## PE P-37:4

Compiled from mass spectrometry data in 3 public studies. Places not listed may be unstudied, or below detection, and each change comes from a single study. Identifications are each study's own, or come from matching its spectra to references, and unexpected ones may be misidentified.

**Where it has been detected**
• blood plasma (Homo sapiens) [2 studies]
• umbilical cord blood plasma (Homo sapiens) [1 study]
• cord blood plasma (Homo sapiens) [1 study]
• frontal cortex (Homo sapiens) [1 study]

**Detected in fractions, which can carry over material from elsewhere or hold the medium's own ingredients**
• frontal cortex, extracellular vesicles (Homo sapiens) [1 study]

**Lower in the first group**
• delivery vs first trimester — maternal blood plasma from pregnant women — 1.7x (n=56)
• delivery vs first trimester — plasma of pregnant women — 1.7x (n=44)

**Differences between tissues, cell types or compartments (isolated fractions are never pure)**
• cord blood vs first trimester maternal plasma — Homo sapiens — 1.7x lower (n=44)